BRD2 Bromodomain-containing protein 2 in Homo sapiens [P25440] (entries 1 to 292 of 585)

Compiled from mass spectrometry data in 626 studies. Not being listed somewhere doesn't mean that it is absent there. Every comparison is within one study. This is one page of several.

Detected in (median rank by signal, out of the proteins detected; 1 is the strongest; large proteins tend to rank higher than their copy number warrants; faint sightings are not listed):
D283 Med cells  rank 840 of 9600 (1 study)
cancer cell lines  rank 1100 of 7300 (1 study)
HEK293 Flp-In cells  rank 1200 of 8400 (1 study)
293T cells (Homo sapiens with Severe acute respiratory syndrome coronavirus 2)  rank 1200 of 7600 (1 study)
MEL202 R625G-DEG cells  rank 1200 of 7900 (1 study)
Flp-In T-REx 293 cells  rank 1300 of 8300 (1 study)
SNU-C5 cells (Homo sapiens with Escherichia coli)  rank 1400 of 9100 (1 study)
HLE-B3 cells  rank 990 of 4600 (1 study)
K029A cells  rank 1200 of 6600 (1 study)
SNU-C5 cells  rank 1400 of 8000 (1 study)
HEK293T cells (Homo sapiens with Severe acute respiratory syndrome coronavirus 2)  rank 1100 of 5200 (1 study)
MD55A3 cells  rank 1400 of 7700 (1 study)
fibroblasts (Homo sapiens with Human betaherpesvirus 5)  rank 1300 of 6900 (1 study)
TIG-3 cells  rank 1300 of 6700 (1 study)
BT-20 cells  rank 1600 of 8100 (1 study)
SK-N-BE(2) cells (Homo sapiens with Human alphaherpesvirus 3)  rank 1300 of 5600 (1 study)
NALM-6 cells  rank 1600 of 8100 (1 study)
293T cells  rank 1300 of 5400 (2 studies, 1200 to 1400)
1321N1 cells  rank 1900 of 11000 (1 study)
T-REx-293 cells  rank 1600 of 7100 (2 studies, 1400 to 1700)
Burkitt lymphoma tumor  rank 1300 of 4900 (1 study)
HEK293T cells  rank 1400 of 5400 (43 studies, middle half 1100 to 1800)
ovarian clear cell carcinoma cells  rank 1500 of 6100 (1 study)
JJN-3 cells  rank 1800 of 8400 (1 study)
HEK293 cells  rank 1500 of 6000 (47 studies, middle half 1100 to 1900)
LNCaP AI cells  rank 1600 of 6700 (1 study)
EGI-1 cells  rank 1500 of 5800 (1 study)
OV231 cells  rank 1800 of 7200 (1 study)
QBI-293 cells  rank 1700 of 7000 (1 study)
SK-N-BE(2) cells  rank 1700 of 6600 (2 studies, 1400 to 2000)
KYSE-270 cells  rank 1900 of 8300 (1 study)
NCI-H929 cells  rank 2000 of 8500 (1 study)
SEM cells  rank 1900 of 8100 (1 study)
SU.86.86 cells  rank 1900 of 7900 (1 study)
osteosarcoma cells  rank 1800 of 7100 (1 study)
LS180 cells  rank 2200 of 11000 (1 study)
glioma stem cells  rank 1900 of 7000 (3 studies, 1300 to 3000)
embryoid bodies  rank 1900 of 7200 (1 study)
T-ALL cells  rank 2000 of 7500 (1 study)
OMM2.3 cells  rank 1300 of 3300 (1 study)
Merkel cell carcinoma xenograft tumor (Homo sapiens with Mus musculus)  rank 2400 of 11000 (1 study)
LM2 cells  rank 2000 of 7400 (1 study)
HMC3 cells  rank 2100 of 8100 (2 studies, 1900 to 2400)
skeletal muscle  rank 1700 of 5100 (1 study)
cultured cancer cells  rank 2200 of 8300 (1 study)
glioblastoma stem cells  rank 1400 of 3400 (1 study)
Jurkat cells  rank 2000 of 6500 (13 studies, middle half 1800 to 2900)
giant cell tumor of bone cells  rank 2100 of 7000 (1 study)
HT-1080 cells  rank 2300 of 8200 (3 studies, 2100 to 2600)
Caco-2 cells  rank 2100 of 7100 (2 studies, 850 to 3400)
prostate cancer cells  rank 2300 of 8400 (2 studies, 2100 to 2500)
naive pluripotent stem cells  rank 1700 of 4300 (1 study)
OV81.2 cells  rank 2200 of 7200 (1 study)
Panc 10.05 cells  rank 1900 of 5500 (1 study)
SK-MEL-28 cells  rank 2100 of 7000 (2 studies, 1900 to 2400)
cultured breast cell line  rank 2100 of 6900 (1 study)
brainstem organoids  rank 1400 of 3000 (1 study)
iPSC-derived retinal pigment epithelium  rank 2300 of 7600 (1 study)
Huh7 cells (Homo sapiens with Severe acute respiratory syndrome coronavirus 2)  rank 2300 of 7600 (1 study)
Hs 578T cells  rank 2000 of 5600 (2 studies, 1600 to 2300)
HAP1 cells  rank 2300 of 7100 (11 studies, middle half 1900 to 2900)
OVCAR-8 cells  rank 2200 of 6300 (2 studies, 1700 to 2600)
PeTa cells  rank 1600 of 3700 (1 study)
OCI-Ly1 cells  rank 2400 of 7900 (1 study)
Expi293F cells  rank 1600 of 3400 (1 study)
RKO cells  rank 2200 of 6500 (6 studies, 1500 to 3100)
MDA-MB-231-LM2 cells  rank 2100 of 5600 (1 study)
AMO-1 cells  rank 1400 of 2600 (1 study)
1BR3-hTERT cells  rank 2400 of 7400 (1 study)
DAOY cells  rank 2400 of 7000 (1 study)
telencephalic organoids  rank 2200 of 5900 (1 study)
Flp-In 293 cells  rank 2500 of 7700 (1 study)
HCT116 cells  rank 2100 of 5600 (30 studies, middle half 1700 to 2400)
VCaP cells  rank 2400 of 7100 (1 study)
iPSC-derived cardiomyocytes  rank 2700 of 8600 (2 studies, 2300 to 3200)
Patu-T cells  rank 1600 of 2800 (1 study)
iPSC-derived neuronal cells  rank 2600 of 7600 (1 study)
MOLT-4 cells  rank 2200 of 5600 (2 studies)
HEL92.1.7 cells  rank 2300 of 5800 (1 study)
HUVEC-CS cells  rank 2300 of 5900 (1 study)
bone marrow mesenchymal stem cells  rank 2500 of 7100 (1 study)
EBC-1 cells  rank 2500 of 7100 (1 study)
mammary epithelial and breast cancer cell lines  rank 2000 of 4300 (1 study)
iPSC-derived neural cells  rank 2700 of 8300 (1 study)
CD4+ T cells  rank 2600 of 7700 (2 studies, 1900 to 3400)
WaGa cells (Homo sapiens with Merkel cell polyomavirus)  rank 1900 of 4200 (1 study)
A549 cells (Homo sapiens with Human adenovirus C serotype 5)  rank 2300 of 5600 (1 study)
testis  rank 2300 of 5700 (1 study)
KCNR cells  rank 2900 of 8700 (1 study)
NB4 cells  rank 2400 of 6000 (1 study)
SeAx cells  rank 1800 of 3500 (1 study)
N/TERT-1 keratinocytes  rank 2500 of 6900 (1 study)
U937 cells  rank 2400 of 6100 (4 studies, 2200 to 2800)
ARPE-19 cells  rank 2800 of 8300 (1 study)
CD8+ CAR-T cells  rank 2400 of 6400 (1 study)
breast tumor  rank 2100 of 4600 (1 study)
cervical squamous cell carcinoma cells  rank 2500 of 6300 (1 study)
PLB-985 cells  rank 2400 of 5900 (1 study)
induced pluripotent stem cells  rank 2700 of 7800 (12 studies, middle half 1800 to 3100)
gastric cancer cell lines  rank 2700 of 7500 (1 study)
COR-L24 cells  rank 2900 of 8500 (1 study)
A1847 cells  rank 2100 of 4400 (1 study)
BEAS-2B cells  rank 2200 of 5100 (2 studies, 1700 to 2800)
IMR-32 cells  rank 1800 of 3200 (1 study)
OVCAR-3 cells  rank 2900 of 8700 (2 studies, 1300 to 4600)
RS4;11 cells  rank 2400 of 5800 (1 study)
memory T cells  rank 2400 of 5500 (1 study)
lymphoma cell lines  rank 3000 of 9100 (1 study)
stem cell-derived islets  rank 2200 of 4700 (1 study)
HEK293A cells  rank 2100 of 4400 (1 study)
KMS-34 cells  rank 2200 of 4700 (1 study)
OCI cells  rank 1700 of 2900 (1 study)
Mono-Mac-6 cells  rank 2500 of 6000 (1 study)
SK-OV-3 cells  rank 2000 of 3900 (1 study)
MM6 cells  rank 2500 of 5900 (1 study)
KARPAS-45 cells  rank 1900 of 3400 (1 study)
LOUCY cells  rank 2000 of 3600 (1 study)
fibroblasts (Homo sapiens with Murine respirovirus)  rank 2800 of 7300 (1 study)
fibroblasts  rank 2800 of 7300 (3 studies, 2100 to 3100)
ML-2 cells  rank 2500 of 5800 (1 study)
naive T cells  rank 2400 of 5400 (1 study)
cerebral organoids  rank 2700 of 6800 (5 studies, 1500 to 4200)
U1 cells (Homo sapiens with Human immunodeficiency virus 1)  rank 2700 of 6400 (1 study)
AML cells  rank 2600 of 6200 (2 studies, 2200 to 3000)
P12-ICHIKAWA cells  rank 1900 of 3300 (1 study)
hESC-derived organoids  rank 2800 of 7200 (1 study)
Huh7 xenograft tumor (Homo sapiens with Mus musculus)  rank 2200 of 4400 (1 study)
THP-1 cells  rank 2600 of 5900 (12 studies, middle half 2300 to 3200)
Ishikawa cells  rank 2800 of 6800 (1 study)
NCI-H1568 cells  rank 2800 of 7200 (1 study)
KG-1 cells  rank 2600 of 6000 (1 study)
glioblastoma cells  rank 2500 of 5400 (2 studies, 2200 to 2800)
neural progenitor cells  rank 2900 of 7300 (3 studies, 1900 to 3100)
KG-1a cells  rank 2600 of 6000 (1 study)
pluripotent stem cells  rank 2600 of 5600 (1 study)
SK-BR-3 cells  rank 2600 of 5700 (2 studies, 2200 to 3000)
embryonic stem cells  rank 2900 of 7100 (6 studies, 1000 to 4100)
SW480 cells  rank 2900 of 6900 (7 studies, 1500 to 3700)
ALL-SIL cells  rank 2000 of 3300 (1 study)
A431 cells  rank 3100 of 8000 (2 studies, 2200 to 3900)
BT-549 cells  rank 2900 of 7000 (3 studies, 2400 to 4700)
THP-1 macrophages (Homo sapiens with Vaccinia virus)  rank 3000 of 7200 (1 study)
A-498 cells  rank 3000 of 7400 (1 study)
OCI-AML2 cells  rank 2700 of 6100 (1 study)
NCI-H660 cells  rank 3400 of 9500 (1 study)
pericytes (Homo sapiens with Severe acute respiratory syndrome coronavirus 2)  rank 2800 of 6500 (1 study)
PL-21 cells  rank 2700 of 5700 (1 study)
astrocytes (Homo sapiens with Human immunodeficiency virus 1 with Severe acute respiratory syndrome coronavirus 2)  rank 2600 of 5600 (1 study)
SKM-1 cells  rank 2700 of 6000 (1 study)
SKOV3-IP1 cells  rank 2800 of 6300 (1 study)
H4 neuroglioma cells  rank 2100 of 3500 (1 study)
colon cancer cells  rank 2800 of 6100 (1 study)
pericytes (Homo sapiens with Human immunodeficiency virus 1 with Severe acute respiratory syndrome coronavirus 2)  rank 2900 of 6500 (1 study)
SUP-T1 cells  rank 2000 of 3100 (1 study)
Calu-3 cells  rank 3100 of 7400 (2 studies, 2700 to 3500)
U2OS cells  rank 3100 of 7400 (9 studies, middle half 2600 to 3600)
lentoid bodies  rank 3400 of 8700 (1 study)
A549 cells (Homo sapiens with Influenza A virus)  rank 3400 of 8800 (2 studies, 3300 to 3500)
ME-1 cells  rank 2700 of 5800 (1 study)
MDA-MB-468 cells  rank 3000 of 6700 (3 studies, 2300 to 3100)
PEO1 cells  rank 2900 of 6300 (1 study)
KM12 cells  rank 2700 of 5500 (2 studies, 2600 to 2800)
TT cells  rank 3300 of 8100 (1 study)
UM-UC-3 cells  rank 2600 of 5200 (1 study)
cortical organoids  rank 2700 of 5500 (2 studies, 2600 to 2800)
KBM-7 cells  rank 3200 of 7500 (1 study)
astrocytes (Homo sapiens with Severe acute respiratory syndrome coronavirus 2)  rank 2700 of 5600 (1 study)
MDA-MB-231 cells  rank 2800 of 5900 (18 studies, middle half 2200 to 3000)
MM.1S cells  rank 2900 of 6400 (6 studies, 2000 to 3600)
MAST109 cells  rank 3400 of 8700 (1 study)
OCI-AML3 cells  rank 2800 of 6000 (1 study)
pelvis bone marrow  rank 2700 of 5500 (1 study)
DLD-1 cells  rank 3000 of 6600 (5 studies, 1500 to 4900)
osteoblasts  rank 3100 of 7100 (1 study)
MCF-7 cells  rank 3100 of 6900 (15 studies, middle half 2100 to 3400)
EOL-1 cells  rank 2800 of 5900 (1 study)
22Rv1 cells  rank 2800 of 5500 (6 studies, 760 to 4100)
Ramos cells  rank 2500 of 4500 (3 studies, 2000 to 2700)
OPM-2 cells  rank 3400 of 8100 (1 study)
SK-MEL-239 cells  rank 2600 of 4700 (1 study)
HL-60 cells  rank 2800 of 5700 (3 studies, 1800 to 3100)
iPSC-derived cardiac cells  rank 3100 of 6800 (1 study)
HSB-2 cells  rank 2200 of 3300 (1 study)
OMM2.5 cells  rank 2200 of 3400 (1 study)
stem cell-derived cerebral organoids  rank 2800 of 5600 (1 study)
HFFF2 cells (Homo sapiens with Human betaherpesvirus 5)  rank 3100 of 6800 (1 study)
SD-1 cells  rank 2900 of 5700 (1 study)
OE33 cells  rank 2800 of 5500 (1 study)
A375 cells  rank 3000 of 6200 (10 studies, middle half 2800 to 3600)
OCI-AML5 cells  rank 2900 of 5900 (1 study)
BE(2)-C cells  rank 3300 of 7400 (1 study)
SET-2 cells  rank 2900 of 5900 (1 study)
Calu-3 cells (Homo sapiens with Severe acute respiratory syndrome coronavirus 2)  rank 3300 of 7400 (3 studies, 3200 to 3600)
SH-SY5Y cells  rank 3500 of 8400 (9 studies, middle half 3200 to 3700)
LS1034 cells  rank 3400 of 7900 (1 study)
HT-29 cells  rank 3300 of 7500 (5 studies, 2500 to 4700)
T cells  rank 2600 of 4600 (4 studies, 2300 to 3400)
GP2d cells  rank 3000 of 6200 (1 study)
MOLM-13 cells  rank 3000 of 5800 (3 studies, 1800 to 4400)
CCRF-CEM cells  rank 2300 of 3600 (1 study)
H441 cells  rank 3400 of 7700 (2 studies, 2800 to 4100)
endometrium  rank 2400 of 4000 (1 study)
MelJuSo cells  rank 3200 of 6700 (1 study)
trophectoderm-like cells  rank 3600 of 8600 (1 study)
pancreatic cancer cells  rank 3300 of 7000 (2 studies, 1800 to 4800)
SIG-M5 cells  rank 3000 of 5800 (1 study)
JeKo-1 cells  rank 2900 of 5500 (1 study)
CD34+ hematopoietic stem/progenitor cells  rank 3300 of 7000 (1 study)
intermediate monocytes  rank 2500 of 4100 (1 study)
BJ-5ta cells  rank 3100 of 6400 (1 study)
SUM159PT cells  rank 2900 of 5600 (5 studies, 2000 to 3300)
neurons  rank 3000 of 5800 (1 study)
A549-hACE2 cells  rank 3200 of 6700 (1 study)
T47D cells  rank 2800 of 5200 (2 studies, 2800 to 2900)
pericytes  rank 3200 of 6500 (1 study)
UT-7 cells  rank 3000 of 5900 (1 study)
MCF7 and T47D cells  rank 3400 of 7400 (1 study)
451Lu cells  rank 2500 of 4000 (1 study)
PSN1 cells  rank 3800 of 8900 (1 study)
keratinocytes  rank 2300 of 3300 (1 study)
LP-1 cells  rank 3600 of 8100 (1 study)
SW1990 cells  rank 3400 of 7000 (1 study)
A549-hACE2 cells (Homo sapiens with Severe acute respiratory syndrome coronavirus 2)  rank 3300 of 6700 (1 study)
SK-MEL-147 cells  rank 3600 of 8000 (1 study)
proximal tubular epithelial cells  rank 3200 of 6400 (1 study)
LM3 cells  rank 2900 of 5300 (1 study)
RPE-1 cells  rank 2800 of 4600 (1 study)
neural stem cells  rank 3700 of 8400 (2 studies, 3100 to 4400)
peripheral blood mononuclear cells  rank 3200 of 6100 (4 studies, 2500 to 4300)
GAMG cells  rank 3400 of 7000 (2 studies, 2400 to 4400)
K562 cells  rank 3400 of 7000 (16 studies, middle half 3100 to 3800)
double-positive cells  rank 3100 of 5800 (1 study)
AC16 cells (Homo sapiens with Severe acute respiratory syndrome coronavirus 2)  rank 2700 of 4400 (1 study)
skin tumor  rank 3300 of 6500 (1 study)
bone marrow plasma cells  rank 3200 of 5900 (1 study)
A549 cells  rank 3500 of 7200 (17 studies, middle half 2500 to 4600)
RPMI-8226 cells  rank 3300 of 6200 (2 studies, 3000 to 3500)
HaCaT cells  rank 3800 of 8400 (3 studies, 2500 to 5200)
Huh7 cells  rank 3600 of 7500 (8 studies, middle half 3200 to 4700)
trophoblast stem cells  rank 2700 of 4400 (1 study)
SW1463 cells  rank 3900 of 8600 (1 study)
OECM-1 cells  rank 3400 of 6700 (1 study)
midbrain organoids  rank 3300 of 6300 (1 study)
Ewing sarcoma xenograft tumors (Homo sapiens with Mus musculus)  rank 3100 of 5600 (1 study)
RC-K8 cells  rank 3700 of 7800 (1 study)
KM12L4a cells  rank 3200 of 5600 (1 study)
A549 cells (Homo sapiens with Simian adenovirus Y25 with Severe acute respiratory syndrome coronavirus 2)  rank 3400 of 6400 (1 study)
MIA PaCa-2 cells  rank 3300 of 6100 (6 studies, 2600 to 3600)
neuroblastoma cells  rank 2600 of 3800 (1 study)
astrocytes  rank 3200 of 5600 (1 study)
hTERT RPE-1 cells  rank 3700 of 7800 (2 studies, 2600 to 4900)
MEG-01 cells  rank 3600 of 7300 (2 studies, 3100 to 4100)
HFFF-TERT fibroblasts (Homo sapiens with Human betaherpesvirus 5)  rank 3500 of 7000 (2 studies, 3400 to 3600)
colorectal tumor  rank 4200 of 10000 (1 study)
medulloblastoma  rank 3700 of 7700 (2 studies, 3300 to 4100)
iPSC-derived myoblasts  rank 3200 of 5700 (1 study)
iPSC-derived neurons  rank 3500 of 6900 (3 studies, 2700 to 4500)
fibroblasts (Homo sapiens with human cytomegalovirus)  rank 3500 of 6600 (1 study)
NCI-H1975 cells  rank 3800 of 7900 (1 study)
A2780 cells  rank 3700 of 7600 (2 studies, 3500 to 3900)
H1299 cells  rank 3700 of 7500 (2 studies, 2400 to 5000)
LPS141 cells  rank 3500 of 6600 (1 study)
CD4+CCR6+ T cells  rank 3100 of 5000 (1 study)
kidney tubular epithelial cells  rank 4200 of 9200 (1 study)
GSC456 glioblastoma stem cells  rank 3600 of 7000 (1 study)
colorectal cancer organoids  rank 3400 of 6300 (2 studies, 2600 to 4200)
MFM223 and MDA-MB-231 cells  rank 3600 of 6900 (1 study)
Kasumi-1 cells  rank 3100 of 5200 (2 studies, 2900 to 3400)
CD34+ bone marrow cells  rank 2800 of 4100 (1 study)
MKL-1 cells (Homo sapiens with Merkel cell polyomavirus)  rank 2700 of 3900 (1 study)
THP-1 cells (Homo sapiens with Semliki Forest virus)  rank 3100 of 4900 (1 study)
H9 embryonic stem cells  rank 2900 of 4600 (1 study)
Mast97 cells  rank 4100 of 8700 (1 study)
WM239A cells  rank 3700 of 7200 (1 study)
HCCLM3 cells  rank 3300 of 5800 (1 study)
LNCaP cells  rank 3600 of 6600 (3 studies, 3500 to 4000)
blastocyst  rank 3300 of 5800 (1 study)
MV4-11 cells  rank 3700 of 7000 (4 studies, 2700 to 5300)
HPAC cells  rank 3500 of 6100 (1 study)
A549-ACE2 cells  rank 3300 of 5700 (3 studies, 1300 to 3700)
foreskin fibroblasts  rank 3800 of 7200 (1 study)
Huh7 cells (Homo sapiens with SARS coronavirus)  rank 3600 of 6500 (1 study)
peripheral blood leukemia cells  rank 3400 of 5600 (3 studies, 3100 to 3400)
kidney organoids  rank 2900 of 4200 (1 study)
U-87 MG cells  rank 4000 of 7900 (2 studies, 3500 to 4500)
T24 cells  rank 4000 of 7700 (2 studies, 3600 to 4300)
Ewing sarcoma cells  rank 3900 of 7300 (1 study)
enteroids  rank 3600 of 6300 (1 study)
bladder cancer cell lines  rank 3200 of 4900 (1 study)
melanoma  rank 3900 of 7400 (2 studies, 3300 to 4500)
NCI-H292 cells  rank 3500 of 6000 (1 study)
colon  rank 3400 of 5600 (2 studies, 2600 to 4300)